# pvdJ (PvdJ) in Pseudomonas aeruginosa

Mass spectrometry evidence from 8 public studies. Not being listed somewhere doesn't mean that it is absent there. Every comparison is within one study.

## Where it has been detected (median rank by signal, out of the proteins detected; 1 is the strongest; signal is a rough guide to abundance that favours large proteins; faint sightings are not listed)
cultured cells [no. 1400 of 2900 (8 studies, middle half 1100 to 1600)]
cultured cells (Pseudomonas aeruginosa with Pseudomonas phage phiKZ) [no. 2000 of 3300 (1 study)]
intracellular in epithelial cells (Pseudomonas aeruginosa with Homo sapiens) [no. 2400 of 4200 (1 study)]

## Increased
nutrient-replete growth vs 48 h nitrogen starvation — Pseudomonas aeruginosa UCBPP-PA14 cells in MOPS minimal medium — 10x (n=4)